Proteome of IFN-gamma-primed human CHME3 microglia cocultured with APP Swedish SH-SY5Y neuronal cells (1 to 471 of 3773)

CHME3, also known as HMC3, is an immortalized human microglial cell line. Here the cells were primed with interferon-gamma to mimic an inflammatory setting. They were then grown on coverslips held above retinoic-acid-differentiated SH-SY5Y neuroblastoma cells expressing the Swedish mutant of amyloid precursor protein, so the two cell types shared medium without touching. This is the mock-transfected reference condition, in which the neuronal cells received no microRNA-124 mimic or inhibitor.

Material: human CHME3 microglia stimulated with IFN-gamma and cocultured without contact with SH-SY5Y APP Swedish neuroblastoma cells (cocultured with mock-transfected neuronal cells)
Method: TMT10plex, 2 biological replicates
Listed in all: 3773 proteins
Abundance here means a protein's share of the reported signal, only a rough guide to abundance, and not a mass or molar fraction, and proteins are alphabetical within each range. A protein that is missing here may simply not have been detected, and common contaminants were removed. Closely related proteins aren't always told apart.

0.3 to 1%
Cytoplasmic dynein 1 heavy chain 1 (DYNC1H1)
Elongation factor 1-alpha 1 (EEF1A1)
Elongation factor 2 (EEF2)
Alpha-enolase (ENO1)
Ezrin (EZR)
Myosin-9 (MYH9)
Protein disulfide-isomerase (P4HB)
Pyruvate kinase PKM (PKM)
Plectin (PLEC)
Ubiquitin-ribosomal protein eS31 fusion protein (RPS27A)
Spectrin alpha chain, non-erythrocytic 1 (SPTAN1)
Talin-1 (TLN1)
Vimentin (VIM)

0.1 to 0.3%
Alanine--tRNA ligase, cytoplasmic (AARS1)
ATP-citrate synthase (ACLY)
Neuroblast differentiation-associated protein AHNAK (AHNAK)
Fructose-bisphosphate aldolase A (ALDOA)
Annexin A2 (ANXA2)
Annexin (ANXA6)
AP-2 complex subunit mu (AP2M1)
Archain 1, isoform CRA_a (ARCN1)
Bifunctional purine biosynthesis protein ATIC (ATIC)
Sodium/potassium-transporting ATPase subunit alpha-1 (ATP1A1)
ATP synthase F(1) complex subunit alpha, mitochondrial (ATP5F1A)
ATP synthase F(1) complex subunit beta, mitochondrial (ATP5F1B)
ATPase inhibitor, mitochondrial (ATP5IF1)
CAD protein (CAD)
Calreticulin (CALR)
Cullin-associated NEDD8-dissociated protein 1 (CAND1)
Cell cycle and apoptosis regulator protein 2 (CCAR2)
T-complex protein 1 subunit beta (CCT2)
T-complex protein 1 subunit delta (CCT4)
T-complex protein 1 subunit eta (CCT7)
T-complex protein 1 subunit theta (CCT8)
Cofilin-1 (CFL1)
Cytoskeleton-associated protein 4 (CKAP4)
Clathrin heavy chain (CLTC)
Cold shock domain-containing protein E1 (CSDE1)
Exportin-2 (CSE1L)
Src substrate cortactin (CTTN)
DNA damage-binding protein 1 (DDB1)
ATP-dependent RNA helicase A (DHX9)
Dihydropyrimidinase-related protein 3 (DPYSL3)
Desmoplakin (DSP)
Eukaryotic translation initiation factor 3 subunit A (EIF3A)
Eukaryotic translation initiation factor 4B (EIF4B)
Eukaryotic translation initiation factor 4 gamma 1 (EIF4G1)
Fatty acid synthase (FASN)
Fumarate hydratase, mitochondrial (FH)
Filamin-A (FLNA)
Filamin-B (FLNB)
Neutral alpha-glucosidase AB (GANAB)
Glycine--tRNA ligase (GARS1)
Stalled ribosome sensor GCN1 (GCN1)
Histone H2AX (H2AX)
Histone H4 (H4C1)
High density lipoprotein binding protein (Vigilin), isoform CRA_a (HDLBP)
Heterogeneous nuclear ribonucleoproteins C1/C2 (HNRNPC)
Heterogeneous nuclear ribonucleoprotein D-like (HNRNPDL)
Heterogeneous nuclear ribonucleoprotein K (HNRNPK)
Heterogeneous nuclear ribonucleoprotein M (HNRNPM)
Heterogeneous nuclear ribonucleoprotein U (HNRNPU)
Heat shock protein HSP 90-alpha (HSP90AA1)
Heat shock protein HSP 90-beta (HSP90AB1)
Endoplasmin (HSP90B1)
Heat shock 70 kDa protein 4 (HSPA4)
Heat shock cognate 71 kDa protein (HSPA8)
Stress-70 protein, mitochondrial (HSPA9)
Heat shock protein beta-1 (HSPB1)
60 kDa heat shock protein, mitochondrial (HSPD1)
10 kDa heat shock protein, mitochondrial (HSPE1)
E3 ubiquitin-protein ligase HUWE1 (HUWE1)
Hypoxia up-regulated protein 1 (HYOU1)
Isocitrate dehydrogenase [NADP] cytoplasmic (IDH1)
Interleukin enhancer-binding factor 3 (ILF3)
MICOS complex subunit MIC60 (IMMT)
Alpha-internexin (INA)
Ras GTPase-activating-like protein IQGAP1 (IQGAP1)
Far upstream element-binding protein 2 (KHSRP)
Importin subunit beta-1 (KPNB1)
Keratin, type I cytoskeletal 18 (KRT18)
Kinectin (KTN1)
Leucine--tRNA ligase, cytoplasmic (LARS1)
L-lactate dehydrogenase A chain (LDHA)
Prelamin-A/C (LMNA)
Lamin-B1 (LMNB1)
Lamin B2, isoform CRA_a (LMNB2)
Leucine-rich PPR motif-containing protein, mitochondrial (LRPPRC)
Microtubule-associated protein 1B (MAP1B)
Microtubule-associated protein (MAP4)
Matrin-3 (MATR3)
Cell surface glycoprotein MUC18 (MCAM)
DNA replication licensing factor MCM6 (MCM6)
Malate dehydrogenase, cytoplasmic (MDH1)
Antigen KI-67 (MKI67)
Moesin (MSN)
Myosin-10 (MYH10)
Nucleolin (NCL)
Nucleoside diphosphate kinase A (NME1)
Non-POU domain-containing octamer-binding protein (NONO)
Nucleophosmin (NPM1)
Nuclear mitotic apparatus protein 1 (NUMA1)
Polyadenylate-binding protein (PABPC1)
Poly [ADP-ribose] polymerase 1 (PARP1)
Protein disulfide-isomerase A3 (PDIA3)
Protein disulfide-isomerase A4 (PDIA4)
Protein disulfide-isomerase A6 (PDIA6)
Phosphoglycerate mutase 1 (PGAM1)
Phosphoglycerate kinase 1 (PGK1)
Prohibitin (PHB)
Pinin (PNN)
Peptidyl-prolyl cis-trans isomerase A (PPIA)
Peptidyl-prolyl cis-trans isomerase B (PPIB)
DNA-dependent protein kinase catalytic subunit (PRKDC)
Pre-mRNA-processing factor 6 (PRPF6)
26S proteasome regulatory subunit 7 (PSMC2)
Glycogen phosphorylase, liver form (PYGL)
Ras-related protein Rab-11B (RAB11B)
Large ribosomal subunit protein uL11 (RPL12)
Large ribosomal subunit protein eL13 (RPL13)
Large ribosomal subunit protein eL15 (RPL15)
Large ribosomal subunit protein eL28 (RPL28)
Large ribosomal subunit protein uL18 (RPL5)
Large ribosomal subunit protein eL8 (RPL7A)
Small ribosomal subunit protein eS10 (RPS10)
Small ribosomal subunit protein uS9 (RPS16)
Small ribosomal subunit protein uS13 (RPS18)
Small ribosomal subunit protein eS21 (RPS21)
Small ribosomal subunit protein eS1 (RPS3A)
Small ribosomal subunit protein eS4, X isoform (RPS4X)
Ribosome-binding protein 1 (RRBP1)
RNA transcription, translation and transport factor protein (RTRAF)
Protein S100-A6 (S100A6)
Serine hydroxymethyltransferase, mitochondrial (SHMT2)
Structural maintenance of chromosomes protein (SMC1A)
Structural maintenance of chromosomes protein 3 (SMC3)
Structural maintenance of chromosomes protein (SMC4)
Staphylococcal nuclease domain-containing protein 1 (SND1)
U5 small nuclear ribonucleoprotein 200 kDa helicase (SNRNP200)
Spectrin beta chain, non-erythrocytic 1 (SPTBN1)
Serine/arginine-rich-splicing factor 7 (SRSF7)
Stress-induced-phosphoprotein 1 (STIP1)
Treacle protein (TCOF1)
Transketolase (TKT)
DNA topoisomerase 2-alpha (TOP2A)
Triosephosphate isomerase (TPI1)
Tropomyosin beta chain (TPM2)
Nucleoprotein TPR (TPR)
Transcription intermediary factor 1-beta (TRIM28)
UDP-N-acetylhexosamine pyrophosphorylase (UAP1)
Valine--tRNA ligase (VARS)
Vinculin (VCL)
Transitional endoplasmic reticulum ATPase (VCP)
14-3-3 protein epsilon (YWHAE)

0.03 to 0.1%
Nodal modulator 1 (A0A087X117)
ATP-binding cassette sub-family E member 1 (ABCE1)
ATP-binding cassette sub-family F member 1 (ABCF1)
Acetyl-CoA carboxylase 1 (ACACA)
Very long-chain specific acyl-CoA dehydrogenase, mitochondrial (ACADVL)
Acetyl-CoA acetyltransferase, mitochondrial (ACAT1)
Acetyl-CoA acetyltransferase, cytosolic (ACAT2)
Apoptotic chromatin condensation inducer in the nucleus (ACIN1)
Alpha-actinin-1 (ACTN1)
Alpha-actinin-4 (ACTN4)
Double-stranded RNA-specific adenosine deaminase (ADAR)
Apoptosis-inducing factor 1, mitochondrial (AIFM1)
Aminoacyl tRNA synthase complex-interacting multifunctional protein 2 (AIMP2)
Delta-1-pyrroline-5-carboxylate synthase (ALDH18A1)
Alpha-aminoadipic semialdehyde dehydrogenase (ALDH7A1)
4-trimethylaminobutyraldehyde dehydrogenase (ALDH9A1)
Anillin (ANLN)
Annexin A5 (ANXA5)
Apolipoprotein L2 (APOL2)
Rho guanine nucleotide exchange factor 2 (ARHGEF2)
Sarcoplasmic/endoplasmic reticulum calcium ATPase 2 (ATP2A2)
ATP synthase peripheral stalk subunit d, mitochondrial (ATP5PD)
V-type proton ATPase catalytic subunit A (ATP6V1A)
V-type proton ATPase subunit B, brain isoform (ATP6V1B2)
V-type proton ATPase subunit E 1 (ATP6V1E1)
Tyrosine-protein kinase BAZ1B (BAZ1B)
B-cell receptor-associated protein 31 (BCAP31)
Bcl-2-associated transcription factor 1 (BCLAF1)
Basic leucine zipper and W2 domain-containing protein 2 (BZW2)
Calcyclin-binding protein (CACYBP)
Caldesmon (CALD1)
Calmodulin (CALM1)
Calnexin (CANX)
Adenylyl cyclase-associated protein 1 (CAP1)
Calpastatin (CAST)
Chromobox protein homolog 3 (CBX3)
Chromobox protein homolog 5 (CBX5)
CCN family member 1 (CCN1)
T-complex protein 1 subunit gamma (CCT3)
T-complex protein 1 subunit epsilon (CCT5)
T-complex protein 1 subunit zeta (CCT6A)
Hsp90 co-chaperone Cdc37 (CDC37)
Cell division cycle-associated protein 2 (CDCA2)
Cofilin-2 (CFL2)
MICOS complex subunit (CHCHD3)
Chromodomain-helicase-DNA-binding protein 4 (CHD4)
Cytoskeleton-associated protein 5 (CKAP5)
Clathrin light chain B (CLTB)
Cytosolic non-specific dipeptidase (CNDP2)
Coatomer subunit alpha (COPA)
Cytochrome c oxidase subunit 5A, mitochondrial (COX5A)
Cleavage and polyadenylation-specificity factor subunit 7 (CPSF7)
Crooked neck-like protein 1 (CRNKL1)
Cartilage-associated protein (CRTAP)
Catenin alpha-1 (CTNNA1)
Aspartate--tRNA ligase, cytoplasmic (DARS1)
Drebrin (DBN1)
Dynactin subunit 1 (DCTN1)
Dynactin subunit 2 (DCTN2)
ATP-dependent RNA helicase DDX1 (DDX1)
Nucleolar RNA helicase 2 (DDX21)
Probable ATP-dependent RNA helicase DDX23 (DDX23)
Probable ATP-dependent RNA helicase DDX46 (DDX46)
Probable ATP-dependent RNA helicase DDX5 (DDX5)
ATP-dependent RNA helicase DHX15 (DHX15)
Pre-mRNA-splicing factor ATP-dependent RNA helicase DHX16 (DHX16)
ATP-dependent RNA helicase DHX30 (DHX30)
DnaJ homolog subfamily C member 7 (DNAJC7)
DnaJ homolog subfamily C member 8 (DNAJC8)
Dynamin-1-like protein (DNM1L)
Dynamin-2 (DNM2)
DNA (cytosine-5)-methyltransferase 1 (DNMT1)
Thymidylate kinase (DTYMK)
Proteasome-associated protein ECM29 homolog (ECPAS)
Endothelial differentiation-related factor 1 (EDF1)
Elongation factor 1-gamma (EEF1G)
Eukaryotic translation initiation factor 2 subunit 1 (EIF2S1)
Eukaryotic translation initiation factor 3 subunit C-like protein (EIF3CL)
Eukaryotic translation initiation factor 3 subunit G (EIF3G)
Eukaryotic translation initiation factor 3 subunit L (EIF3L)
Eukaryotic translation initiation factor 4 gamma 2 (EIF4G2)
Band 4.1-like protein 2 (EPB41L2)
Bifunctional glutamate/proline--tRNA ligase (EPRS1)
Exosome complex component 10 (EXOSC10)
Phenylalanine--tRNA ligase beta subunit (FARSB)
Peptidyl-prolyl cis-trans isomerase FKBP4 (FKBP4)
Fascin (FSCN1)
Far upstream element-binding protein 1 (FUBP1)
Trifunctional purine biosynthetic protein adenosine-3 (GART)
Guanylate-binding protein 1 (GBP1)
Gem-associated protein 5 (GEMIN5)
GRB10-interacting GYF protein 2 (GIGYF2)
Golgi apparatus protein 1 (GLG1)
Glutamate dehydrogenase 1, mitochondrial (GLUD1)
Aspartate aminotransferase, cytoplasmic (GOT1)
Aspartate aminotransferase, mitochondrial (GOT2)
Glucose-6-phosphate isomerase (GPI)
COP9 signalosome complex subunit 1 (GPS1)
General transcription factor II-I (GTF2I)
Histone H1.3 (H1-3)
Histone H1.5 (H1-5)
Trifunctional enzyme subunit alpha, mitochondrial (HADHA)
Trifunctional enzyme subunit beta, mitochondrial (HADHB)
HEAT repeat-containing protein 1 (HEATR1)
E3 ubiquitin-protein ligase HECTD1 (HECTD1)
Hexokinase-1 (HK1)
Heterogeneous nuclear ribonucleoprotein A0 (HNRNPA0)
Heterogeneous nuclear ribonucleoprotein A1 (HNRNPA1)
Heterogeneous nuclear ribonucleoproteins A2/B1 (HNRNPA2B1)
Heterogeneous nuclear ribonucleoprotein A3 (HNRNPA3)
Heterogeneous nuclear ribonucleoprotein D0 (HNRNPD)
Heterogeneous nuclear ribonucleoprotein F (HNRNPF)
Heterogeneous nuclear ribonucleoprotein H3 (HNRNPH3)
Heat shock 70 kDa protein 14 (HSPA14)
Endoplasmic reticulum chaperone BiP (HSPA5)
Heat shock protein 105 kDa (HSPH1)
Cation-independent mannose-6-phosphate receptor (IGF2R)
Interleukin enhancer-binding factor 2 (ILF2)
Integrator complex subunit 2 (INTS2)
Importin-5 (IPO5)
Integrin beta-1 (ITGB1)
Kinesin-like protein KIF11 (KIF11)
Keratin, type II cytoskeletal 7 (KRT7)
Laminin subunit beta-1 (LAMB1)
Cytosol aminopeptidase (LAP3)
La-related protein 1 (LARP1)
L-lactate dehydrogenase B chain (LDHB)
Galectin-3-binding protein (LGALS3BP)
LIM domain and actin-binding protein 1 (LIMA1)
LIM domain only protein 7 (LMO7)
Alpha-2-macroglobulin receptor-associated protein (LRPAP1)
U6 snRNA-associated Sm-like protein LSm3 (LSM3)
Leukotriene A-4 hydrolase (LTA4H)
Microtubule-actin cross-linking factor 1, isoforms 1/2/3/4/5 (MACF1)
Melanoma-associated antigen D2 (MAGED2)
Methionine--tRNA ligase, cytoplasmic (MARS1)
S-adenosylmethionine synthase isoform type-2 (MAT2A)
DNA replication licensing factor MCM3 (MCM3)
DNA replication licensing factor MCM4 (MCM4)
DNA replication licensing factor MCM5 (MCM5)
DNA replication licensing factor MCM7 (MCM7)
Malate dehydrogenase, mitochondrial (MDH2)
Macrophage migration inhibitory factor (MIF)
Large ribosomal subunit protein mL63 (MRPL57)
Small ribosomal subunit protein mS26 (MRPS26)
Small ribosomal subunit protein uS9m (MRPS9)
DNA mismatch repair protein Msh2 (MSH2)
DNA mismatch repair protein Msh6 (MSH6)
Metastasis-associated protein MTA2 (MTA2)
C-1-tetrahydrofolate synthase, cytoplasmic (MTHFD1)
Exosome RNA helicase MTR4 (MTREX)
Interferon-induced GTP-binding protein Mx1 (MX1)
Myb-binding protein 1A (MYBBP1A)
Myosin-14 (MYH14)
Unconventional myosin-Ic (MYO1C)
Myoferlin (MYOF)
RNA cytidine acetyltransferase (NAT10)
Condensin complex subunit 1 (NCAPD2)
Nuclear receptor coactivator 5 (NCOA5)
Nucleolar complex protein 2 homolog (NOC2L)
Nucleolar and coiled-body phosphoprotein 1 (NOLC1)
Nucleolar protein 56 (NOP56)
Vesicle-fusing ATPase (NSF)
Nuclear migration protein nudC (NUDC)
Nuclear pore complex protein Nup93 (NUP93)
Ornithine aminotransferase, mitochondrial (OAT)
Dynamin-like GTPase OPA1, mitochondrial (OPA1)
Prolyl 4-hydroxylase subunit alpha-1 (P4HA1)
Proliferation-associated protein 2G4 (PA2G4)
Protein kinase C and casein kinase substrate in neurons protein 2 (PACSIN2)
Protein deglycase DJ-1 (PARK7)
Programmed cell death 6-interacting protein (PDCD6IP)
Phosphoribosylformylglycinamidine synthase (PFAS)
6-phosphogluconate dehydrogenase, decarboxylating (PGD)
Phosphoglucomutase-1 (PGM1)
Prohibitin-2 (PHB2)
Protein PML (PML)
Peptidyl-prolyl cis-trans isomerase D (PPID)
Protein phosphatase 1B (PPM1B)
Protein phosphatase 1G (PPM1G)
Protein phosphatase methylesterase 1 (PPME1)
Protoporphyrinogen oxidase (PPOX)
Protein phosphatase 1 regulatory subunit 12A (PPP1R12A)
Serine/threonine-protein phosphatase 2A 65 kDa regulatory subunit A alpha isoform (PPP2R1A)
Peroxiredoxin-2 (PRDX2)
cAMP-dependent protein kinase type I-alpha regulatory subunit (PRKAR1A)
Pre-mRNA-processing-splicing factor 8 (PRPF8)
Phosphoserine aminotransferase (PSAT1)
PC4 and SFRS1-interacting protein (PSIP1)
Proteasome subunit alpha type-1 (PSMA1)
Proteasome subunit alpha type-7 (PSMA7)
Proteasome subunit beta type-5 (PSMB5)
26S proteasome regulatory subunit 4 (PSMC1)
26S proteasome regulatory subunit 6B (PSMC4)
26S proteasome non-ATPase regulatory subunit 1 (PSMD1)
26S proteasome non-ATPase regulatory subunit 11 (PSMD11)
26S proteasome non-ATPase regulatory subunit 2 (PSMD2)
Proteasome activator complex subunit 1 (PSME1)
Tyrosine-protein phosphatase non-receptor type 1 (PTPN1)
Poly(U)-binding-splicing factor PUF60 (PUF60)
Glycogen phosphorylase, brain form (PYGB)
Rab GTPase-activating protein 1 (RABGAP1)
Small ribosomal subunit protein RACK1 (RACK1)
DNA repair protein RAD50 (RAD50)
RNA-binding protein Raly (RALY)
Ran-specific GTPase-activating protein (RANBP1)
E3 SUMO-protein ligase RanBP2 (RANBP2)
Arginine--tRNA ligase, cytoplasmic (RARS1)
Splicing factor 45 (RBM17)
RNA-binding protein 4 (RBM4)
RNA-binding protein 8A (RBM8A)
Protein RCC2 (RCC2)
E3 ubiquitin-protein ligase RNF213 (RNF213)
Ribonuclease inhibitor (RNH1)
Rho-associated protein kinase 2 (ROCK2)
Replication protein A 70 kDa DNA-binding subunit (RPA1)
Large ribosomal subunit protein uL1 (RPL10A)
Large ribosomal subunit protein uL13 (RPL13A)
60S ribosomal protein L14 (RPL14)
60S ribosomal protein L18 (RPL18)
60S ribosomal protein L18a (RPL18A)
Ribosomal protein L19 (RPL19)
Large ribosomal subunit protein uL14 (RPL23)
60S ribosomal protein L24 (RPL24)
Large ribosomal subunit protein uL24 (RPL26)
Large ribosomal subunit protein uL3 (RPL3)
Large ribosomal subunit protein eL34 (RPL34)
Large ribosomal subunit protein uL4 (RPL4)
Large ribosomal subunit protein eL6 (RPL6)
Large ribosomal subunit protein uL30 (RPL7)
Large ribosomal subunit protein uL2 (RPL8)
60S acidic ribosomal protein P0 (RPLP0)
Dolichyl-diphosphooligosaccharide--protein glycosyltransferase subunit 1 (RPN1)
40S ribosomal protein S11 (RPS11)
Small ribosomal subunit protein uS15 (RPS13)
40S ribosomal protein S17 (RPS17)
Small ribosomal subunit protein eS19 (RPS19)
Small ribosomal subunit protein uS10 (RPS20)
40S ribosomal protein S24 (RPS24)
Small ribosomal subunit protein uS3 (RPS3)
40S ribosomal protein S5 (RPS5)
Small ribosomal subunit protein eS6 (RPS6)
Small ribosomal subunit protein eS7 (RPS7)
40S ribosomal protein S9 (RPS9)
Scaffold attachment factor B1 (SAFB)
Serine--tRNA ligase, cytoplasmic (SARS1)
Spliceosome associated factor 3, U4/U6 recycling protein (SART3)
Septin-9 (SEPTIN9)
Small EDRK-rich factor 2 (SERF2)
Serpin H1 (SERPINH1)
Splicing factor 3B subunit 2 (SF3B2)
Splicing factor 3B subunit 3 (SF3B3)
Splicing factor, proline- and glutamine-rich (SFPQ)
Endophilin-A2 (SH3GL1)
Electrogenic aspartate/glutamate antiporter SLC25A13, mitochondrial (SLC25A13)
Mitochondrial adenyl nucleotide antiporter SLC25A24 (SLC25A24)
Structural maintenance of chromosomes protein 2 (SMC2)
Synaptosomal-associated protein 23 (SNAP23)
U1 small nuclear ribonucleoprotein 70 kDa (SNRNP70)
Sorting nexin 6, isoform CRA_b (SNX6)
Superoxide dismutase [Cu-Zn] (SOD1)
C-Jun-amino-terminal kinase-interacting protein 4 (SPAG9)
Serrate RNA effector molecule homolog (SRRT)
Serine/arginine-rich splicing factor 4 (SRSF4)
Serine/arginine-rich splicing factor 6 (SRSF6)
Lupus La protein (SSB)
Signal transducer and activator of transcription 1-alpha/beta (STAT1)
Stathmin (STMN1)
FACT complex subunit SPT16 (SUPT16H)
TATA-binding protein-associated factor 2N (TAF15)
Transgelin (TAGLN)
Transgelin-2 (TAGLN2)
Antigen peptide transporter 2 (TAP2)
Threonine--tRNA ligase 1, cytoplasmic (TARS1)
Tubulin-specific chaperone A (TBCA)
Tubulin-folding cofactor B (TBCB)
Transcription elongation factor A protein 1 (TCEA1)
Transcription elongation regulator 1 (TCERG1)
T-complex protein 1 subunit alpha (TCP1)
Very-long-chain enoyl-CoA reductase (TECR)
Transcription factor A, mitochondrial (TFAM)
Transferrin receptor protein 1 (TFRC)
Thrombospondin-1 (THBS1)
Thyroid hormone receptor-associated protein 3 (THRAP3)
Tropomodulin-2 (TMOD2)
Lamina-associated polypeptide 2, isoform alpha (TMPO)
Mitochondrial import receptor subunit TOM70 (TOMM70)
DNA topoisomerase 1 (TOP1)
DNA topoisomerase 2-beta (TOP2B)
Torsin-1A-interacting protein 1 (TOR1AIP1)
Tropomyosin 1 (Alpha), isoform CRA_m (TPM1)
Tropomyosin alpha-3 chain (TPM3)
Tropomyosin alpha-4 chain (TPM4)
Multifunctional methyltransferase subunit TRM112-like protein (TRMT112)
tRNA (adenine(58)-N(1))-methyltransferase non-catalytic subunit TRM6 (TRMT6)
Tubulin alpha-1C chain (TUBA1C)
Elongation factor Tu, mitochondrial (TUFM)
Alpha-taxilin (TXLNA)
Ubiquitin-like modifier-activating enzyme 1 (UBA1)
SUMO-activating enzyme subunit 2 (UBA2)
E3 ubiquitin-protein ligase UBR4 (UBR4)
Nucleolar transcription factor 1 (UBTF)
Ubiquitin carboxyl-terminal hydrolase isozyme L1 (UCHL1)
UDP-glucose:glycoprotein glucosyltransferase 1 (UGGT1)
UTP--glucose-1-phosphate uridylyltransferase (UGP2)
Protein unc-45 homolog A (UNC45A)
Cytochrome b-c1 complex subunit 2, mitochondrial (UQCRC2)
Ubiquitin carboxyl-terminal hydrolase 14 (USP14)
Ubiquitin carboxyl-terminal hydrolase 5 (USP5)
Utrophin (UTRN)
Neurosecretory protein VGF (VGF)
Tryptophan--tRNA ligase, cytoplasmic (WARS)
WD repeat-containing protein 1 (WDR1)
X-ray repair cross-complementing protein 5 (XRCC5)
14-3-3 protein gamma (YWHAG)
14-3-3 protein zeta/delta (YWHAZ)
Zinc finger CCCH-type antiviral protein 1 (ZC3HAV1)

The most intense proteins are dominated by cytoskeletal and adhesion proteins (plectin, non-muscle myosin IIA, vimentin, talin-1, spectrins, filamins and vinculin), interleaved with glycolytic enzymes, elongation factors and chaperones, a pattern typical of flat, adherent cultured cells. The high vimentin level fits the mesenchymal-like character of this microglial line.